== Glyoxalase domain containing 4 (glod4) in Xenopus tropicalis ==

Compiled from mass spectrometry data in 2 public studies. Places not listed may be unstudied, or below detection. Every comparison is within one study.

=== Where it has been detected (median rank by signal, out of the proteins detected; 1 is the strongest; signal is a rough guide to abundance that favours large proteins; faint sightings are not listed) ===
back skin  #760 of 2100 (1 study)
toe tip with claw  #880 of 2100 (1 study)
toe tip  #930 of 2300 (1 study)
embryo  #1100 of 1900 (1 study)